**3-Hydroxypropionic acid**

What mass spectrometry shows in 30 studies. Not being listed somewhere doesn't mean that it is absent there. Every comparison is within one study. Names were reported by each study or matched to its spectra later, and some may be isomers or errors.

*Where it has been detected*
  urine (Homo sapiens) — 2 studies
  cecal contents (Mus musculus with Clostridium sporogenes) — 2 studies
  feces (Mus musculus with Clostridium sporogenes) — 2 studies
  blood serum (Mus musculus) — 2 studies
  feces (Mus musculus) — 2 studies
  cultured cells (Acinetobacter johnsonii) — 1 study
  cultured cells (Acinetobacter radioresistens) — 1 study
  seedling (Arabidopsis thaliana) — 1 study
  inflorescence (Arabidopsis thaliana) — 1 study
  leaf (Arabidopsis thaliana) — 1 study
  root (Arabidopsis thaliana) — 1 study
  cultured cells (Auxenochlorella protothecoides) — 1 study
  blood plasma (Bos taurus) — 1 study
  uterine fluid (Bos taurus) — 1 study
  whole animal (Caenorhabditis elegans) — 1 study
  whole body (Drosophila melanogaster) — 1 study
  head (Drosophila melanogaster) — 1 study
  feces (Felis catus) — 1 study
  latex (Hevea brasiliensis) — 1 study
  cerebrospinal fluid (Homo sapiens) — 1 study
  feces (Homo sapiens with microbial community) — 1 study
  feces (Homo sapiens) — 1 study
  MDA-MB-231 cells (Homo sapiens) — 1 study
  PC-3 cells (Homo sapiens) — 1 study
  liver (Macaca fascicularis) — 1 study
  blood serum (Macaca fascicularis) — 1 study
  hepatic portal vein serum (Macaca fascicularis) — 1 study
  gut (Mus musculus) — 1 study
  blood plasma (Mus musculus) — 1 study
  bone marrow-derived macrophages (Mus musculus) — 1 study
  urine (Mus musculus) — 1 study
  cecal contents (Mus musculus) — 1 study
  cecal contents (Mus musculus with Anaerostipes sp.) — 1 study
  cecal contents (Mus musculus with Citrobacter portucalensis) — 1 study
  feces (Mus musculus with Bacteroides thetaiotaomicron with Collinsella aerofaciens with Eubacterium rectale with Parabacteroides distasonis with Edwardsiella tarda with Clostridium sporogenes) — 1 study
  feces (Mus musculus with Anaerostipes sp.) — 1 study
  feces (Mus musculus with Citrobacter portucalensis) — 1 study
  blood serum (Mus musculus with Bacteroides thetaiotaomicron) — 1 study
  blood serum (Mus musculus with Clostridium sporogenes) — 1 study
  blood serum (Mus musculus with Anaerostipes sp.) — 1 study
  blood serum (Mus musculus with Citrobacter portucalensis) — 1 study
  liver (Mus musculus) — 1 study
  gastrocnemius muscle (Mus musculus) — 1 study
  cerebral cortex (Rattus norvegicus) — 1 study
  feces (Sus scrofa) — 1 study
  feces (Sus scrofa with Escherichia coli) — 1 study
  tail (Xenopus tropicalis) — 1 study

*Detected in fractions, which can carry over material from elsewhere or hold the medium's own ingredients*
  cultured cells, culture medium (Acinetobacter johnsonii) — 1 study
  cultured cells, culture medium (Acinetobacter radioresistens) — 1 study
  cultured cells, culture medium (Escherichia coli) — 1 study

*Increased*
  feces of female C57BL/6J mice bearing subcutaneous tumors | high-cellulose purified diet vs low-fiber purified diet, both with anti-PD-1 | 2.8× (n=6)

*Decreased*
  cecal contents of adult male Swiss Webster mice | five-member bacterial community vs germ-free | 18× (n=9)
  cecal contents of adult male Swiss Webster mice | six-member bacterial community vs germ-free | 11× (n=9)
  cecal contents of adult male Swiss Webster mice | conventional microbiota vs germ-free | 11× (n=3)
  cecal contents of adult male Swiss Webster mice | Bacteroides thetaiotaomicron mono-colonization vs germ-free | 22× (n=4)
  cecal contents of adult male Swiss Webster mice | Citrobacter portucalensis mono-colonization vs germ-free | 2.8× (n=8)
  feces of adult male Swiss Webster mice | six-member bacterial community vs germ-free | 5.1× (n=3)
  feces of adult male Swiss Webster mice | conventional microbiota vs germ-free | 22× (n=3)
  feces of adult male Swiss Webster mice | Bacteroides thetaiotaomicron mono-colonization vs germ-free | 9× (n=4)
  feces of adult male Swiss Webster mice | Citrobacter portucalensis mono-colonization vs germ-free | 3.1× (n=8)
  human feces | colorectal adenoma vs healthy controls | 2.9× (n=30)
  human feces | colorectal cancer vs healthy controls | 2.8× (n=30)
  whole Caenorhabditis elegans worms | fasting for 4 hours vs fed ad libitum | 3.4× (n=3)